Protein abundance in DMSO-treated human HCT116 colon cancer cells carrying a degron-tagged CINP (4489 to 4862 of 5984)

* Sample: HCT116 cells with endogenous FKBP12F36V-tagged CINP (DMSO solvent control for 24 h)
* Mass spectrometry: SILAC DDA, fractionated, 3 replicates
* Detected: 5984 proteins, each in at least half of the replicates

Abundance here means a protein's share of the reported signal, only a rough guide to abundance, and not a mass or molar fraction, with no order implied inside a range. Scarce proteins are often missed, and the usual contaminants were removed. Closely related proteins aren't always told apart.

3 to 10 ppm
ABCB10 (ATP-binding cassette sub-family B member 10, mitochondrial); ABCB6 (ATP-binding cassette sub-family B member 6); ACSS2 (Acetyl-coenzyme A synthetase, cytoplasmic); ACTB (Actin, cytoplasmic 1); ADAP1 (Arf-GAP with dual PH domain-containing protein 1); ADARB1 (Double-stranded RNA-specific editase 1); AEBP2 (Zinc finger protein AEBP2); AFTPH (Aftiphilin); AHCYL2 (Adenosylhomocysteinase 3); AHDC1 (Transcription factor Gibbin); ANAPC2 (Anaphase-promoting complex subunit 2).
ANK3 (Ankyrin-3); ANKRD40 (Ankyrin repeat domain-containing protein 40); ANO6 (Anoctamin-6); APBB2 (Amyloid beta precursor protein binding family B member 2); APC (Adenomatous polyposis coli protein); APOOL (MICOS complex subunit MIC27); ARHGAP21 (Rho GTPase-activating protein 21); ARHGAP27 (Rho GTPase-activating protein 27); ARHGEF18 (Rho guanine nucleotide exchange factor 18); ARL2BP (ADP-ribosylation factor-like protein 2-binding protein); ARL8A (ADP-ribosylation factor-like protein 8A).
ARMC8 (Armadillo repeat-containing protein 8); ARMH3 (Armadillo-like helical domain-containing protein 3); ARRB1 (Beta-arrestin-1); ASDURF (ASNSD1 upstream open reading frame protein); ATPAF1 (ATP synthase mitochondrial F1 complex assembly factor 1); ATRIP (ATR-interacting protein); ATXN3 (Ataxin-3); AURKA (Aurora kinase A); BAD (Bcl2-associated agonist of cell death); BBX (HMG box transcription factor BBX); BCAP29 (B-cell receptor-associated protein 29).
BCAS3 (BCAS3 microtubule associated cell migration factor); BCKDHA (2-oxoisovalerate dehydrogenase subunit alpha, mitochondrial); BDH1 (D-beta-hydroxybutyrate dehydrogenase, mitochondrial); BET1 (BET1 homolog); BLOC1S5 (Biogenesis of lysosome-related organelles complex 1 subunit 5); BNIP3L (BCL2/adenovirus E1B 19 kDa protein-interacting protein 3-like); BSDC1 (BSD domain-containing protein 1); C15orf40 (UPF0235 protein C15orf40); C19orf25 (UPF0449 protein C19orf25); C2CD3 (C2 domain-containing protein 3); C2orf76 (UPF0538 protein C2orf76).
C5orf24 (UPF0461 protein C5orf24); CADM4 (Cell adhesion molecule 4); CAMK1D (Calcium/calmodulin-dependent protein kinase type 1D); CCDC32 (Coiled-coil domain-containing protein 32); CCDC50 (Coiled-coil domain-containing protein 50); CCNY (Cyclin-Y); CD320 (CD320 antigen); CD46 (Membrane cofactor protein); CDC16 (Cell division cycle protein 16 homolog); CDK17 (Cyclin-dependent kinase 17); CDK2AP1/CDK2AP2 (Cyclin-dependent kinase 2-associated protein 1).
CDK6 (Cyclin-dependent kinase 6); CDR2L (Cerebellar degeneration-related protein 2-like); CDS2 (Phosphatidate cytidylyltransferase 2); CDYL (Chromodomain Y-like protein); CHEK1 (Serine/threonine-protein kinase Chk1); CIBAR1 (CBY1-interacting BAR domain-containing protein 1); CIP2A (Protein CIP2A); CISD3 (CDGSH iron-sulfur domain-containing protein 3, mitochondrial); CKS1B (Cyclin-dependent kinases regulatory subunit 1); CLCN3 (H(+)/Cl(-) exchange transporter 3); CLDND1 (Claudin domain-containing protein 1).
CLP1 (Polyribonucleotide 5'-hydroxyl-kinase Clp1); CMTM4 (CKLF-like MARVEL transmembrane domain-containing protein 4); CNNM2 (Metal transporter CNNM2); CNOT2 (CCR4-NOT transcription complex subunit 2); COG8 (Conserved oligomeric Golgi complex subunit 8); COL6A2 (Collagen alpha-2(VI) chain); COMMD5 (COMM domain-containing protein 5); CPNE2 (Copine-2); CSNK1G3/CSNK1G2 (Casein kinase I isoform gamma-3); CTNNBIP1 (Beta-catenin-interacting protein 1); CTSL (Procathepsin L).
CYSRT1 (Cysteine-rich tail protein 1); D2HGDH (D-2-hydroxyglutarate dehydrogenase, mitochondrial); DAB2IP (Disabled homolog 2-interacting protein); DCAKD (Dephospho-CoA kinase domain-containing protein); DHRS1 (Dehydrogenase/reductase SDR family member 1); DIAPH2 (Protein diaphanous homolog 2); DKK1 (Dickkopf-related protein 1); DOCK4 (Dedicator of cytokinesis protein 4); DTNB/DTNA (Dystrobrevin beta); DVL1/DVL1P1 (Segment polarity protein dishevelled homolog DVL-1); DYRK1A (Dual specificity tyrosine-phosphorylation-regulated kinase 1A).
EDRF1 (Erythroid differentiation-related factor 1); EEF1AKMT2 (EEF1A lysine methyltransferase 2); EGFL7 (Epidermal growth factor-like protein 7); ELL (RNA polymerase II elongation factor ELL); ELOVL1 (Very long chain fatty acid elongase 1); ERCC4 (DNA repair endonuclease XPF); ERCC6 (DNA excision repair protein ERCC-6); EXTL3 (Exostosin-like 3); FAM177A1 (Protein FAM177A1); FAM32A (Protein FAM32A); FBXL6 (F-box/LRR-repeat protein 6).
FBXO11 (F-box only protein 11); FBXO30 (F-box only protein 30); FBXO7 (F-box only protein 7); FCF1 (rRNA-processing protein FCF1 homolog); FGD4 (FYVE, RhoGEF and PH domain-containing protein 4); FKBP14 (Peptidyl-prolyl cis-trans isomerase FKBP14); FOCAD (Focadhesin); FSAF1 (40S small subunit processome assembly factor 1); GALM (Galactose mutarotase); GCH1 (GTP cyclohydrolase 1); GEMIN2 (Gem-associated protein 2).
GFER (FAD-linked sulfhydryl oxidase ALR); GNG7 (Guanine nucleotide-binding protein G(I)/G(S)/G(O) subunit gamma-7); GPRC5C (G-protein coupled receptor family C group 5 member C); GSTCD (Glutathione S-transferase C-terminal domain-containing protein); GTF2H1 (General transcription factor IIH subunit 1); GTF2H4 (General transcription factor IIH subunit 4); GTPBP8 (GTP-binding protein 8); GULP1 (PTB domain-containing engulfment adapter protein 1); H7C417 (CRAL-TRIO domain-containing protein); HERC2 (E3 ubiquitin-protein ligase HERC2); HIGD2A (HIG1 domain family member 2A, mitochondrial).
HJURP (Holliday junction recognition protein); HLA-DRB1 (HLA class II histocompatibility antigen, DRB1 beta chain); HLA-E (HLA class I histocompatibility antigen, alpha chain E); HPSE (Heparanase); HSCB (Iron-sulfur cluster co-chaperone protein HscB); HYCC1 (Hyccin); IFRD2 (Interferon-related developmental regulator 2); IFT22 (Intraflagellar transport protein 22 homolog); INPP1 (Inositol polyphosphate 1-phosphatase); INTS11 (Integrator complex subunit 11); KCMF1 (E3 ubiquitin-protein ligase KCMF1).
KDSR (3-ketodihydrosphingosine reductase); KLF16 (Krueppel-like factor 16); KMT2A (Histone-lysine N-methyltransferase 2A); KNSTRN (Small kinetochore-associated protein); KNTC1 (Kinetochore-associated protein 1); LAMB1 (Laminin subunit beta-1); LAMTOR4 (Ragulator complex protein LAMTOR4); LDAH (Lipid droplet-associated hydrolase); LMAN2L (VIP36-like protein); LMBRD1 (Lysosomal cobalamin transport escort protein LMBD1); LRIF1 (Ligand-dependent nuclear receptor-interacting factor 1).
LRRC20 (Leucine-rich repeat-containing protein 20); LRRC58 (Leucine-rich repeat-containing protein 58); LRRC8A (Volume-regulated anion channel subunit LRRC8A); LSM7 (U6 snRNA-associated Sm-like protein LSm7); LYSMD2 (LysM and putative peptidoglycan-binding domain-containing protein 2); MAPK9 (Mitogen-activated protein kinase 9); MED10 (Mediator of RNA polymerase II transcription subunit 10); MED13 (Mediator of RNA polymerase II transcription subunit 13); MED22 (Mediator of RNA polymerase II transcription subunit 22); MICU1 (Calcium uptake protein 1, mitochondrial); MIDEAS (Mitotic deacetylase-associated SANT domain protein).
MIEN1 (Migration and invasion enhancer 1); MIS18A (Protein Mis18-alpha); MLYCD (Malonyl-CoA decarboxylase, mitochondrial); MOSPD1 (Motile sperm domain-containing protein 1); MRM2 (rRNA methyltransferase 2, mitochondrial); MSLN (Mesothelin); MSRA (Mitochondrial peptide methionine sulfoxide reductase); MSRB3 (Methionine-R-sulfoxide reductase B3); MTFR1 (Mitochondrial fission regulator 1); MTRF1L (Peptide chain release factor 1-like, mitochondrial); MYCBP2 (E3 ubiquitin-protein ligase MYCBP2).
MYL6B (Myosin light chain 6B); MZT2A (Mitotic-spindle organizing protein 2A); NAA16 (N-alpha-acetyltransferase 16, NatA auxiliary subunit); NAAA (N-acylethanolamine-hydrolyzing acid amidase); NAF1 (H/ACA ribonucleoprotein complex non-core subunit NAF1); NARS; NAT1 (Arylamine N-acetyltransferase 1); NCK2 (Cytoplasmic protein NCK2); NCKIPSD (NCK-interacting protein with SH3 domain); NDRG2 (Protein NDRG2); NDUFA3 (NADH dehydrogenase [ubiquinone] 1 alpha subcomplex subunit 3).
NDUFAF5 (Arginine-hydroxylase NDUFAF5, mitochondrial); NDUFV3 (NADH dehydrogenase [ubiquinone] flavoprotein 3, mitochondrial); NECAP1 (Adaptin ear-binding coat-associated protein 1); NEK7 (Serine/threonine-protein kinase Nek7); NFATC2IP (NFATC2-interacting protein); NFKB1 (Nuclear factor NF-kappa-B p105 subunit); NHSL1 (NHS-like protein 1); NIPA1 (Magnesium transporter NIPA1); NKAP (NF-kappa-B-activating protein); NLRX1 (NLR family member X1); NME7 (Nucleoside diphosphate kinase homolog 7).
NMNAT1 (Nicotinamide/nicotinic acid mononucleotide adenylyltransferase 1); NR2F2/NR2F1 (COUP transcription factor 2); NSMCE2 (E3 SUMO-protein ligase NSE2); NSRP1 (Nuclear speckle splicing regulatory protein 1); NT5DC3 (5'-nucleotidase domain-containing protein 3); NT5E (5'-nucleotidase); NTHL1 (Endonuclease III-like protein 1); NUB1 (NEDD8 ultimate buster 1); NUMB (Protein numb homolog); OFD1 (Centriole and centriolar satellite protein OFD1); OS9 (Protein OS-9).
OSBPL11 (Oxysterol-binding protein-related protein 11); OTUB2 (Ubiquitin thioesterase OTUB2); OXR1 (Oxidation resistance protein 1); P4HTM (Transmembrane prolyl 4-hydroxylase); PAAF1 (Proteasomal ATPase-associated factor 1); PADI2 (Protein-arginine deiminase type-2); PAK1IP1 (p21-activated protein kinase-interacting protein 1); PAQR7 (Membrane progestin receptor alpha); PARD3 (Partitioning defective 3 homolog); PARVB (Beta-parvin); PDCL (Phosducin-like protein).
PDS5B (Sister chromatid cohesion protein PDS5 homolog B); PEX3 (Peroxisomal biogenesis factor 3); PEX6 (Peroxisomal ATPase PEX6); PGGT1B (Geranylgeranyl transferase type-1 subunit beta); PGM2L1 (Glucose 1,6-bisphosphate synthase); PHACTR4 (Phosphatase and actin regulator 4); PHF8 (Histone lysine demethylase PHF8); PHKG2 (Phosphorylase b kinase gamma catalytic chain, liver/testis isoform); PHLDB2 (Pleckstrin homology-like domain family B member 2); PIAS2 (E3 SUMO-protein ligase PIAS2); PIAS4 (E3 SUMO-protein ligase PIAS4).
PIBF1 (Progesterone-induced-blocking factor 1); PIP4P1 (Type 1 phosphatidylinositol 4,5-bisphosphate 4-phosphatase); PITPNM1 (Membrane-associated phosphatidylinositol transfer protein 1); PLAUR (Urokinase plasminogen activator surface receptor); PLEK2 (Pleckstrin-2); PNKD (Probable thioesterase PNKD); PNPLA2 (Patatin-like phospholipase domain-containing protein 2); POLA2 (DNA polymerase alpha subunit B); POLG2 (DNA polymerase subunit gamma-2); POLR1F (DNA-directed RNA polymerase I subunit RPA43); POP4 (Ribonuclease P protein subunit p29).
PPP1R16A (Protein phosphatase 1 regulatory subunit 16A); PPP2R3A (Serine/threonine-protein phosphatase 2A regulatory subunit B'' subunit alpha); PPP2R5C (Serine/threonine-protein phosphatase 2A 56 kDa regulatory subunit gamma isoform); PRKAG1 (5'-AMP-activated protein kinase subunit gamma-1); PRKCI (Protein kinase C iota type); PRXL2B (Prostamide/prostaglandin F synthase); PTAR1 (Protein prenyltransferase alpha subunit repeat-containing protein 1); PTDSS2 (Phosphatidylserine synthase 2); PTGR3 (Prostaglandin reductase 3); PTPN2 (Tyrosine-protein phosphatase non-receptor type 2); PUS7L (Pseudouridylate synthase PUS7L).
PXDNL (Probable oxidoreductase PXDNL); RAB11FIP5 (Rab11 family-interacting protein 5); RAB12 (Ras-related protein Rab-12); RAB3A (Ras-related protein Rab-3A); RAB3IL1 (Guanine nucleotide exchange factor for Rab-3A); RAB43 (Ras-related protein Rab-43); RAB6B (Ras-related protein Rab-6B); RABAC1 (Prenylated Rab acceptor protein 1); RABIF (Guanine nucleotide exchange factor MSS4); RAC3 (Ras-related C3 botulinum toxin substrate 3); RANBP10 (Ran-binding protein 10).
RGPD8/RGPD5 (RANBP2-like and GRIP domain-containing protein 8); RIMOC1 (RAB7A-interacting MON1-CCZ1 complex subunit 1); RINL (Ras and Rab interactor-like protein); RMC1 (Regulator of MON1-CCZ1 complex); RMND5A (E3 ubiquitin-protein transferase RMND5A); RNASEH2B (Ribonuclease H2 subunit B); RNF213 (E3 ubiquitin-protein ligase RNF213); RNF25 (E3 ubiquitin-protein ligase RNF25); ROR2 (Tyrosine-protein kinase transmembrane receptor ROR2); RPS6KA5 (Ribosomal protein S6 kinase alpha-5); RPUSD4 (Pseudouridylate synthase RPUSD4, mitochondrial).
RRAGC/RRAGD (Ras-related GTP-binding protein C); RSBN1 (Lysine-specific demethylase 9); RTN4IP1 (NAD(P)H oxidoreductase RTN4IP1, mitochondrial); RUNX1 (Runt-related transcription factor 1); RWDD1 (RWD domain-containing protein 1); SAC3D1 (SAC3 domain-containing protein 1); SACS (Sacsin); SCD5 (Stearoyl-CoA desaturase 5); SCFD2 (Sec1 family domain-containing protein 2); SELENOF (Selenoprotein F); SERINC1 (Serine incorporator 1).
SGF29 (SAGA-associated factor 29); SGTB (Small glutamine-rich tetratricopeptide repeat-containing protein beta); SHKBP1 (SH3KBP1-binding protein 1); SIAE (Sialate O-acetylesterase); SIN3B (Paired amphipathic helix protein Sin3b); SIPA1L3 (Signal-induced proliferation-associated 1-like protein 3); SIRT1 (NAD-dependent protein deacetylase sirtuin-1); SIRT3 (NAD-dependent protein deacetylase sirtuin-3, mitochondrial); SLC12A7 (Solute carrier family 12 member 7); SLC27A1 (Long-chain fatty acid transport protein 1); SLC35B2 (Adenosine 3'-phospho 5'-phosphosulfate transporter 1).
SLC35F2 (Solute carrier family 35 member F2); SLC4A7 (Sodium bicarbonate cotransporter 3); SLC7A6OS (Probable RNA polymerase II nuclear localization protein SLC7A6OS); SLU7 (Pre-mRNA-splicing factor SLU7); SMAD5/SMAD1 (Mothers against decapentaplegic homolog 5); SMARCD1 (SWI/SNF-related matrix-associated actin-dependent regulator of chromatin subfamily D member 1); SOWAHC (Ankyrin repeat domain-containing protein SOWAHC); SP3 (Transcription factor Sp3); SPC25 (Kinetochore protein Spc25); SRPK2 (SRSF protein kinase 2); SRR (Serine racemase).
STK38L (Serine/threonine-protein kinase 38-like); STK4 (Serine/threonine-protein kinase 4); SYNRG (Synergin gamma); TADA1 (Transcriptional adapter 1); TAF2 (Transcription initiation factor TFIID subunit 2); TAF6L (TAF6-like RNA polymerase II p300/CBP-associated factor-associated factor 65 kDa subunit 6L); TAMM41 (Phosphatidate cytidylyltransferase, mitochondrial); TAOK2 (Serine/threonine-protein kinase TAO2); TAPBP (Tapasin); TBC1D1 (TBC1 domain family member 1); TBC1D10A (TBC1 domain family member 10A).
TBC1D5 (TBC1 domain family member 5); TBC1D8B (TBC1 domain family member 8B); TCF7L2 (Transcription factor 7-like 2); TDP2 (Tyrosyl-DNA phosphodiesterase 2); TIA1 (TIA1 cytotoxic granule associated RNA binding protein); TMBIM6 (Bax inhibitor 1); TMEM131 (Transmembrane protein 131); TMEM161A (Transmembrane protein 161A); TMEM192 (Transmembrane protein 192); TMEM245 (Transmembrane protein 245); TMEM68 (DGAT1/2-independent enzyme synthesizing storage lipids).
TMEM9B (Transmembrane protein 9B); TNFRSF10B (Tumor necrosis factor receptor superfamily member 10B); TOE1 (Target of EGR1 protein 1); TOM1 (Target of Myb1 membrane trafficking protein); TOP3B (DNA topoisomerase 3-beta-1); TP53I11 (Tumor protein p53-inducible protein 11); TP53RK (EKC/KEOPS complex subunit TP53RK); TRABD (TraB domain-containing protein); TRAPPC10 (Trafficking protein particle complex subunit 10); TRAPPC5 (Trafficking protein particle complex subunit 5); TRIM27 (Zinc finger protein RFP).
TRMU (Mitochondrial tRNA-specific 2-thiouridylase 1); TSC2 (Tuberin); TTC39A (Tetratricopeptide repeat protein 39A); TTF1 (Transcription termination factor 1); TTF2 (Transcription termination factor 2); TTPAL (Alpha-tocopherol transfer protein-like); TUBAL3 (Tubulin alpha chain-like 3); TUBGCP6 (Gamma-tubulin complex component 6); UBE2L6 (Ubiquitin/ISG15-conjugating enzyme E2 L6); UBE2R2 (Ubiquitin-conjugating enzyme E2 R2); UBP1 (Upstream-binding protein 1).
UBR3 (E3 ubiquitin-protein ligase UBR3); UIMC1 (BRCA1-A complex subunit RAP80); UNG (Uracil-DNA glycosylase); URI1 (Unconventional prefoldin RPB5 interactor 1); VIPAS39 (Spermatogenesis-defective protein 39 homolog); VKORC1L1 (Vitamin K epoxide reductase complex subunit 1-like protein 1); VPS18 (Vacuolar protein sorting-associated protein 18 homolog); VPS26B (Vacuolar protein sorting-associated protein 26B); VPS26C (Vacuolar protein sorting-associated protein 26C); VPS35L (VPS35 endosomal protein-sorting factor-like); VPS39 (Vam6/Vps39-like protein).
VRK3 (Serine/threonine-protein kinase VRK3); WASF1 (Actin-binding protein WASF1); WBP2 (WW domain-binding protein 2); WDR73 (Integrator complex assembly factor WDR73); WRAP53 (Telomerase Cajal body protein 1); XIAP (E3 ubiquitin-protein ligase XIAP); XPA (DNA repair protein complementing XP-A cells); YIPF3 (Protein YIPF3); ZC3H7A (Zinc finger CCCH domain-containing protein 7A); ZC3H7B (Zinc finger CCCH domain-containing protein 7B); ZC3H8 (Zinc finger CCCH domain-containing protein 8).
ZFAND5 (AN1-type zinc finger protein 5); ZMIZ2 (Zinc finger MIZ domain-containing protein 2); ZNF316 (Zinc finger protein 316); ZNF346 (Zinc finger protein 346); ZNF451 (E3 SUMO-protein ligase ZNF451); ZNF579 (Zinc finger protein 579); ZNF592 (Zinc finger protein 592); ZNF813 (Zinc finger protein 813); ZNF830 (Zinc finger protein 830); ZNHIT6 (Box C/D snoRNA protein 1); ZYG11B (Protein zyg-11 homolog B).